# UDP-glucose 6-dehydrogenase (UGDH), Oryctolagus cuniculus [A0A5F9D9P0]

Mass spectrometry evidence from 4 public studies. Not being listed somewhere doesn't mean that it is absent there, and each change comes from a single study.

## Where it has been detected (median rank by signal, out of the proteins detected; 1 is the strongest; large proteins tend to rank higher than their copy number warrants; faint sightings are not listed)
• liver (Oryctolagus cuniculus with Rabbit haemorrhagic disease virus) — no. 58 of 1200 (1 study)
• liver — no. 130 of 800 (3 studies, 56 to 180)
• heart left ventricle — no. 2100 of 4300 (1 study)